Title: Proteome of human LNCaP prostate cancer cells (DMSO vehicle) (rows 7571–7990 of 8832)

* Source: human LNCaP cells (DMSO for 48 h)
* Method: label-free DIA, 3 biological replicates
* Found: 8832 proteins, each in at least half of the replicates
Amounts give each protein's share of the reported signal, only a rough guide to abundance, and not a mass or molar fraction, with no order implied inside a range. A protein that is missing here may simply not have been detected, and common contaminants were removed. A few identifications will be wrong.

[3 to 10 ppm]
gene,description
ACACB,Acetyl-CoA carboxylase 2
ACER2,Alkaline ceramidase 2
ACKR3,Atypical chemokine receptor 3
ACOX2,Peroxisomal acyl-coenzyme A oxidase 2
ACVR1B,Activin receptor type-1B
ADAP2,Arf-GAP with dual PH domain-containing protein 2
ADAT1,tRNA-specific adenosine deaminase 1
AFAP1,Actin filament-associated protein 1
AGO4,Protein argonaute-4
AGTRAP,Type-1 angiotensin II receptor-associated protein
ALAS1,"5-aminolevulinate synthase, non-specific, mitochondrial"
ALKBH8,tRNA (carboxymethyluridine(34)-5-O)-methyltransferase ALKBH8
ALPK1,Alpha-protein kinase 1
AMN1,Protein AMN1 homolog
ANAPC11,Anaphase-promoting complex subunit 11
ANAPC13,Anaphase-promoting complex subunit 13
ANKRD11,Ankyrin repeat domain-containing protein 11
ANKRD40,Ankyrin repeat domain-containing protein 40
ANKRD46,Ankyrin repeat domain-containing protein 46
APOD,Apolipoprotein D
ARHGAP39,Rho GTPase-activating protein 39
ARL5A,ADP-ribosylation factor-like protein 5A
ARL8A,ADP-ribosylation factor-like protein 8A
ARMC7,Armadillo repeat-containing protein 7
ARV1,Protein ARV1
ASB7,Ankyrin repeat and SOCS box protein 7
ATAD5,ATPase family AAA domain-containing protein 5
ATAT1,Alpha-tubulin N-acetyltransferase 1
B3GNTL1,Queuosine-tRNA galactosyltransferase
BANK1,B-cell scaffold protein with ankyrin repeats
BICD1,Protein bicaudal D homolog 1
BICDL2,BICD family-like cargo adapter 2
BLZF1,Golgin-45
BORA,Protein aurora borealis
BRCA2,Breast cancer type 2 susceptibility protein
BRF2,Transcription factor IIIB 50 kDa subunit
BTBD10,BTB/POZ domain-containing protein 10
BTBD8,BTB/POZ domain-containing protein 8
BTG3,Protein BTG3
C14orf119,Uncharacterized protein C14orf119
C15orf39,Uncharacterized protein C15orf39
C19orf47,Uncharacterized protein C19orf47
C4A,Complement C4-A
CALB2,Calretinin
CAMKMT,Calmodulin-lysine N-methyltransferase
CAPN15,Calpain-15
CASKIN1,Caskin-1
CCDC102A,Coiled-coil domain-containing protein 102A
CCDC106,Coiled-coil domain-containing protein 106
CCDC14,Coiled-coil domain-containing protein 14
CCDC91,Coiled-coil domain-containing protein 91
CCNG1,Cyclin-G1
CCNI,Cyclin-I
CCNYL1,Cyclin-Y-like protein 1
CDC25B,M-phase inducer phosphatase 2
CDC26,Anaphase-promoting complex subunit CDC26
CDC42SE1,CDC42 small effector protein 1
CDCA7,Cell division cycle-associated protein 7
CDK14,Cyclin-dependent kinase 14
CDKN2D,Cyclin-dependent kinase 4 inhibitor D
CEFIP,Cardiac-enriched FHL2-interacting protein
CELSR1,Cadherin EGF LAG seven-pass G-type receptor 1
CELSR2,Cadherin EGF LAG seven-pass G-type receptor 2
CENPP,Centromere protein P
CENPQ,Centromere protein Q
CENPT,Centromere protein T
CEP135,Centrosomal protein of 135 kDa
CEP152,Centrosomal protein of 152 kDa
CEP290,Centrosomal protein of 290 kDa
CEP63,Centrosomal protein of 63 kDa
CEP95,Centrosomal protein of 95 kDa
CERS4,Ceramide synthase 4
CHCHD7,Coiled-coil-helix-coiled-coil-helix domain-containing protein 7
CHD9,Chromodomain-helicase-DNA-binding protein 9
COX16,"Cytochrome c oxidase assembly protein COX16 homolog, mitochondrial"
CPNE7,Copine-7
CRACR2B,EF-hand calcium-binding domain-containing protein 4A
CYP2S1,Cytochrome P450 2S1
CYRIA,CYFIP-related Rac1 interactor A
CYTH1,Cytohesin-1
DBF4,Protein DBF4 homolog A
DDHD1,Phospholipase DDHD1
DENND4A,C-myc promoter-binding protein
DENND4B,DENN domain-containing protein 4B
DENND5A,DENN domain-containing protein 5A
DENND5B,DENN domain-containing protein 5B
DEPDC1,DEP domain-containing protein 1A
DGAT1,Diacylglycerol O-acyltransferase 1
DNAJB9,DnaJ homolog subfamily B member 9
DNAJC12,DnaJ homolog subfamily C member 12
DPP8,Dipeptidyl peptidase 8
DPY19L4,Probable C-mannosyltransferase DPY19L4
DUS4L,tRNA-dihydrouridine(20a/20b) synthase [NAD(P)+]-like
E2F6,Transcription factor E2F6
E4F1,Transcription factor E4F1
EDEM2,ER degradation-enhancing alpha-mannosidase-like protein 2
EIF4E3,Eukaryotic translation initiation factor 4E type 3
ERF,ETS domain-containing transcription factor ERF
ERMARD,Endoplasmic reticulum membrane-associated RNA degradation protein
ERO1B,ERO1-like protein beta
ETV1,ETS translocation variant 1
EXTL3,Exostosin-like 3
FADS3,Fatty acid desaturase 3
FAM107B,Protein FAM107B
FAM151B,Protein FAM151B
FAM193B,Protein FAM193B
FAM216A,Protein FAM216A
FAM219B,Protein FAM219B
FAM221A,Protein FAM221A
FAM43A,Protein FAM43A
FAM53C,Protein FAM53C
FAM76B,Protein FAM76B
FANCE,Fanconi anemia group E protein
FANCF,Fanconi anemia group F protein
FBLIM1,Filamin-binding LIM protein 1
FBXL3,F-box/LRR-repeat protein 3
FBXO11,F-box only protein 11
FEM1C,Protein fem-1 homolog C
FGFR1OP2,FGFR1 oncogene partner 2
FHDC1,FH2 domain-containing protein 1
FKRP,Ribitol 5-phosphate transferase FKRP
FOXO1,Forkhead box protein O1
FRRS1,Ferric-chelate reductase 1
GBP2,Guanylate-binding protein 2
GCG,Pro-glucagon
GDE1,Glycerophosphodiester phosphodiesterase 1
GFOD2,Glucose-fructose oxidoreductase domain-containing protein 2
GFPT2,Glutamine--fructose-6-phosphate aminotransferase [isomerizing] 2
GGT7,Glutathione hydrolase 7
GINM1,Glycoprotein integral membrane protein 1
GMCL1,Germ cell-less protein-like 1
GMPR,GMP reductase 1
GNB5,Guanine nucleotide-binding protein subunit beta-5
GPR180,Integral membrane protein GPR180
GPSM2,G-protein-signaling modulator 2
GPT,Alanine aminotransferase 1
GREB1L,GREB1-like protein
GSTM2,Glutathione S-transferase Mu 2
GTDC1,tRNA-queuosine alpha-mannosyltransferase
GTF3A,Transcription factor IIIA
HDAC10,Polyamine deacetylase HDAC10
HMGXB3,HMG domain-containing protein 3
HOXA10,Homeobox protein Hox-A10
HPSE,Heparanase
HROB,Homologous recombination OB-fold protein
HSPA1L,Heat shock 70 kDa protein 1-like
HYAL3,Hyaluronidase-3
HYKK,Hydroxylysine kinase
IDNK,Probable gluconokinase
IFNAR1,Interferon alpha/beta receptor 1
IFRD1,Interferon-related developmental regulator 1
ING5,Inhibitor of growth protein 5
ITGB3BP,Centromere protein R
ITPRIP,"Inositol 1,4,5-trisphosphate receptor-interacting protein"
KATNBL1,KATNB1-like protein 1
KBTBD3,Kelch repeat and BTB domain-containing protein 3
KCTD2,BTB/POZ domain-containing protein KCTD2
KCTD6,BTB/POZ domain-containing protein KCTD6
KHK,Ketohexokinase
KIAA0513,Uncharacterized protein KIAA0513
KIAA0586,Protein TALPID3
KIAA1549,UPF0606 protein KIAA1549
KIZ,Centrosomal protein kizuna
KLF10,Krueppel-like factor 10
KLF13,Krueppel-like factor 13
KLHDC9,Kelch domain-containing protein 9
KLHL20,Kelch-like protein 20
KPNA5,Importin subunit alpha-6
LATS2,Serine/threonine-protein kinase LATS2
LMBRD1,Lysosomal cobalamin transport escort protein LMBD1
LMF1,Lipase maturation factor 1
LMLN,Leishmanolysin-like peptidase
LOC122513141,E3 ubiquitin-protein ligase RNF182
LRP5,Low-density lipoprotein receptor-related protein 5
LRRC3,Leucine-rich repeat-containing protein 3
LRRC8B,Volume-regulated anion channel subunit LRRC8B
LRRN1,Leucine-rich repeat neuronal protein 1
LSM10,U7 snRNA-associated Sm-like protein LSm10
LTO1,Protein LTO1 homolog
LUZP1,Leucine zipper protein 1
LYSMD3,LysM and putative peptidoglycan-binding domain-containing protein 3
MAP3K3,Mitogen-activated protein kinase kinase kinase 3
MAP3K5,Mitogen-activated protein kinase kinase kinase 5
MAP7D3,MAP7 domain-containing protein 3
MARCHF7,E3 ubiquitin-protein ligase MARCHF7
MARK1,Serine/threonine-protein kinase MARK1
MAT1A,S-adenosylmethionine synthase isoform type-1
MBTPS1,Membrane-bound transcription factor site-1 protease
MCOLN1,Mucolipin-1
MED7,Mediator of RNA polymerase II transcription subunit 7
METRN,Meteorin
MEX3C,RNA-binding E3 ubiquitin-protein ligase MEX3C
MFSD6,Major facilitator superfamily domain-containing protein 6
MICALL2,MICAL-like protein 2
MICU3,"Calcium uptake protein 3, mitochondrial"
MID1,E3 ubiquitin-protein ligase Midline-1
MINDY2,Ubiquitin carboxyl-terminal hydrolase MINDY-2
MLF1,Myeloid leukemia factor 1
MLLT3,Protein AF-9
MMP16,Matrix metalloproteinase-16
MPND,MPN domain-containing protein
MREG,Melanoregulin
MSANTD2,Myb/SANT-like DNA-binding domain-containing protein 2
MSL3,MSL complex subunit 3
MTF1,Metal regulatory transcription factor 1
MTRF1,"Peptide chain release factor 1, mitochondrial"
MUS81,Structure-specific endonuclease subunit MUS81
MYC,Myc proto-oncogene protein
MYO9A,Unconventional myosin-IXa
MYORG,Myogenesis-regulating glycosidase
MYSM1,Deubiquitinase MYSM1
NAB2,NGFI-A-binding protein 2
NAT9,Alpha/beta-tubulin-N-acetyltransferase 9
NEK3,Serine/threonine-protein kinase Nek3
NETO2,Neuropilin and tolloid-like protein 2
NFATC3,"Nuclear factor of activated T-cells, cytoplasmic 3"
NFE2L1,Endoplasmic reticulum membrane sensor NFE2L1
NFKBIB,NF-kappa-B inhibitor beta
NHEJ1,Non-homologous end-joining factor 1
NIPA1,Magnesium transporter NIPA1
NKAPD1,Uncharacterized protein NKAPD1
NLGN4X,"Neuroligin-4, X-linked"
NMNAT3,Nicotinamide/nicotinic acid mononucleotide adenylyltransferase 3
NOS1AP,Carboxyl-terminal PDZ ligand of neuronal nitric oxide synthase protein
NPAT,Protein NPAT
NR1H2,Oxysterols receptor LXR-beta
NRGN,Neurogranin
NTAQ1,Protein N-terminal glutamine amidohydrolase
NUAK2,NUAK family SNF1-like kinase 2
NUDT4,Diphosphoinositol polyphosphate phosphohydrolase 2
NXPH4,Neurexophilin-4
OAZ2,Ornithine decarboxylase antizyme 2
ODF2,Outer dense fiber protein 2
OGDHL,"2-oxoglutarate dehydrogenase-like, mitochondrial"
OTUB2,Ubiquitin thioesterase OTUB2
OVOL2,Transcription factor Ovo-like 2
OXLD1,Oxidoreductase-like domain-containing protein 1
P3H3,Prolyl 3-hydroxylase 3
PABIR2,PABIR family member 2
PACRGL,PACRG-like protein
PAOX,Peroxisomal N(1)-acetyl-spermine/spermidine oxidase
PAQR3,Progestin and adipoQ receptor family member 3
PARD6B,Partitioning defective 6 homolog beta
PCGF1,Polycomb group RING finger protein 1
PDE8A,"High affinity cAMP-specific and IBMX-insensitive 3',5'-cyclic phosphodiesterase 8A"
PDZRN3,E3 ubiquitin-protein ligase PDZRN3
PER3,Period circadian protein homolog 3
PEX26,Peroxisome assembly protein 26
PHF1,PHD finger protein 1
PKP2,Plakophilin-2
PLCG2,"1-phosphatidylinositol 4,5-bisphosphate phosphodiesterase gamma-2"
PLEKHA8,Pleckstrin homology domain-containing family A member 8
PLEKHJ1,Pleckstrin homology domain-containing family J member 1
PLXNA3,Plexin-A3
PLXNA4,Plexin-A4
POLL,DNA polymerase lambda
POLR3H,DNA-directed RNA polymerase III subunit RPC8
POTEI,POTE ankyrin domain family member I
PPFIA3,Liprin-alpha-3
PPM1K,Protein phosphatase Mn(2+)-dependent 1K
PPP1R12C,Protein phosphatase 1 regulatory subunit 12C
PPP1R13B,Apoptosis-stimulating of p53 protein 1
PPP1R15B,Protein phosphatase 1 regulatory subunit 15B
PPTC7,Protein phosphatase PTC7 homolog
PRKAG2,5'-AMP-activated protein kinase subunit gamma-2
PRKD3,Serine/threonine-protein kinase D3
PTPN13,Tyrosine-protein phosphatase non-receptor type 13
PTPRU,Receptor-type tyrosine-protein phosphatase U
Q9UF83,Uncharacterized protein DKFZp434B061
RAD54L,DNA repair and recombination protein RAD54-like
RADX,RPA-related protein RADX
RALYL,RNA-binding Raly-like protein
RBAK,RB-associated KRAB zinc finger protein
RBMXL1,"RNA binding motif protein, X-linked-like-1"
RCAN3,Calcipressin-3
RELL1,RELT-like protein 1
REST,RE1-silencing transcription factor
REXO1,RNA exonuclease 1 homolog
RGS12,Regulator of G-protein signaling 12
RINL,Ras and Rab interactor-like protein
RLIM,E3 ubiquitin-protein ligase RLIM
RMND5B,E3 ubiquitin-protein transferase RMND5B
RNF5,E3 ubiquitin-protein ligase RNF5
RNFT2,E3 ubiquitin-protein ligase RNFT2
RNPC3,RNA-binding region-containing protein 3
RNPEPL1,Aminopeptidase RNPEPL1
RPP25,Ribonuclease P protein subunit p25
RPUSD1,RNA pseudouridylate synthase domain-containing protein 1
RTL6,Retrotransposon Gag-like protein 6
SALL2,Sal-like protein 2
SCD5,Stearoyl-CoA desaturase 5
SCLT1,Sodium channel and clathrin linker 1
SCNM1,Sodium channel modifier 1
SDCCAG8,Serologically defined colon cancer antigen 8
SEC61A2,Protein transport protein Sec61 subunit alpha isoform 2
SECTM1,Secreted and transmembrane protein 1
SERPINB8,Serpin B8
SESN1,Sestrin-1
SGF29,SAGA-associated factor 29
SH3BP5L,SH3 domain-binding protein 5-like
SIPA1,Signal-induced proliferation-associated protein 1
SIVA1,Apoptosis regulatory protein Siva
SKA2,Spindle and kinetochore-associated protein 2
SLC12A8,Solute carrier family 12 member 8
SLC25A30,Kidney mitochondrial carrier protein 1
SLC26A6,Solute carrier family 26 member 6
SLC2A4RG,SLC2A4 regulator
SLC35C2,Solute carrier family 35 member C2
SLC45A4,Solute carrier family 45 member 4
SLX4,Structure-specific endonuclease subunit SLX4
SMAD5,Mothers against decapentaplegic homolog 5
SNRNP48,U11/U12 small nuclear ribonucleoprotein 48 kDa protein
SNX13,Sorting nexin-13
SNX33,Sorting nexin-33
SOS2,Son of sevenless homolog 2
SOWAHB,Ankyrin repeat domain-containing protein SOWAHB
SOX12,Transcription factor SOX-12
SPIN2A/SPIN2B,Spindlin-2A
SPIN4,Spindlin-4
SPRTN,DNA-dependent metalloprotease SPRTN
SSX2,Protein SSX2
STARD13,StAR-related lipid transfer protein 13
STX19,Syntaxin-19
TAF1B,TATA box-binding protein-associated factor RNA polymerase I subunit B
TAF1C,TATA box-binding protein-associated factor RNA polymerase I subunit C
TANK,TRAF family member-associated NF-kappa-B activator
TATDN2,3'-5' RNA nuclease TATDN2
TBC1D14,TBC1 domain family member 14
TBC1D32,Protein broad-minded
TBCCD1,TBCC domain-containing protein 1
TCEA3,Transcription elongation factor A protein 3
TCEANC2,Transcription elongation factor A N-terminal and central domain-containing protein 2
TCF12,Transcription factor 12
TEDC2,Tubulin epsilon and delta complex protein 2
TENT2,Poly(A) RNA polymerase GLD2
TENT4A,Terminal nucleotidyltransferase 4A
TEPSIN,AP-4 complex accessory subunit Tepsin
TICAM1,TIR domain-containing adapter molecule 1
TICRR,Treslin
TIGD5,Tigger transposable element-derived protein 5
TLE6,Transducin-like enhancer protein 6
TMEM101,Transmembrane protein 101
TMEM104,Transmembrane protein 104
TMEM115,Transmembrane protein 115
TMEM183A,Transmembrane protein 183A
TMEM276,Transmembrane protein 276
TMEM53,Transmembrane protein 53
TMEM87B,Transmembrane protein 87B
TMEM9,Proton-transporting V-type ATPase complex assembly regulator TMEM9
TMEM9B,Transmembrane protein 9B
TMTC4,Protein O-mannosyl-transferase TMTC4
TMUB2,Transmembrane and ubiquitin-like domain-containing protein 2
TNFAIP8,Tumor necrosis factor alpha-induced protein 8
TNKS,Poly [ADP-ribose] polymerase tankyrase-1
TNRC6C,Trinucleotide repeat-containing gene 6C protein
TNS2,Tensin-2
TOB1,Protein Tob1
TOMM40L,Mitochondrial import receptor subunit TOM40B
TOPORS,E3 ubiquitin-protein ligase Topors
TPGS1,Tubulin polyglutamylase complex subunit 1
TPPP,Tubulin polymerization-promoting protein
TRAF3,TNF receptor-associated factor 3
TRIM2,Tripartite motif-containing protein 2
TRIM37,E3 ubiquitin-protein ligase TRIM37
TTC31,Tetratricopeptide repeat protein 31
TTC33,Tetratricopeptide repeat protein 33
TTPA,Alpha-tocopherol transfer protein
TUBA3C/TUBA3D/TUBA3E,Tubulin alpha-3C chain
UBE2W,Ubiquitin-conjugating enzyme E2 W
UBL3,Ubiquitin-like protein 3
UBOX5,RING finger protein 37
UGT1A7/UGT1A8,UDP-glucuronosyltransferase 1A7
UNC80,Protein unc-80 homolog
USP31,Ubiquitin carboxyl-terminal hydrolase 31
USP35,Ubiquitin carboxyl-terminal hydrolase 35
VLDLR,Very low-density lipoprotein receptor
WASF1,Actin-binding protein WASF1
WDFY2,WD repeat and FYVE domain-containing protein 2
WDR5B,WD repeat-containing protein 5B
WIPI1,WD repeat domain phosphoinositide-interacting protein 1
YJU2B,Probable splicing factor YJU2B
ZBED6,Zinc finger BED domain-containing protein 6
ZBTB20,Zinc finger and BTB domain-containing protein 20
ZBTB40,Zinc finger and BTB domain-containing protein 40
ZBTB42,Zinc finger and BTB domain-containing protein 42
ZBTB45,Zinc finger and BTB domain-containing protein 45
ZC3H12A,Endoribonuclease ZC3H12A
ZC3H12C,Probable ribonuclease ZC3H12C
ZCCHC24,Zinc finger CCHC domain-containing protein 24
ZDHHC18,Palmitoyltransferase ZDHHC18
ZDHHC7,Palmitoyltransferase ZDHHC7
ZFP1,Zinc finger protein 1 homolog
ZFP30,Zinc finger protein 30 homolog
ZFP62,Zinc finger protein 62 homolog
ZFPM1,Zinc finger protein ZFPM1
ZMYM6,Zinc finger MYM-type protein 6
ZNF100,Zinc finger protein 100
ZNF131,Zinc finger protein 131
ZNF184,Zinc finger protein 184
ZNF275,Zinc finger protein 275
ZNF292,Zinc finger protein 292
ZNF302,Zinc finger protein 302
ZNF317,Zinc finger protein 317
ZNF319,Zinc finger protein 319
ZNF331,Zinc finger protein 331
ZNF335,Zinc finger protein 335
ZNF443,Zinc finger protein 443
ZNF48,Zinc finger protein 48
ZNF480,Zinc finger protein 480
ZNF483,Zinc finger protein 483
ZNF496,Zinc finger protein 496
ZNF551,Zinc finger protein 551
ZNF561,Zinc finger protein 561
ZNF594,Zinc finger protein 594
ZNF616,Zinc finger protein 616
ZNF692,Zinc finger protein 692
ZNF784,Zinc finger protein 784
ZRANB3,DNA annealing helicase and endonuclease ZRANB3
ZXDB,Zinc finger X-linked protein ZXDB

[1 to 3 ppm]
gene_name,description
ALMS1,Centrosome-associated protein ALMS1